# Trypanosoma brucei Tb927.10.12030 (hypothetical protein, conserved)

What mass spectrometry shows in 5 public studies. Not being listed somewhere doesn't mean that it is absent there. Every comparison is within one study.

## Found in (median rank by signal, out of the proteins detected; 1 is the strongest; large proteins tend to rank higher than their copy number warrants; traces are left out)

- cultured cells: #1200 of 3600 (3 studies, 1100 to 2400)
- bloodstream form: #1600 of 3900 (1 study)

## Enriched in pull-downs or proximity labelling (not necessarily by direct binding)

- Y14-TurboID pull-down vs parental control — streptavidin pull-downs from soluble fraction of Trypanosoma brucei procyclic cells — quantified only in Y14 (n=2)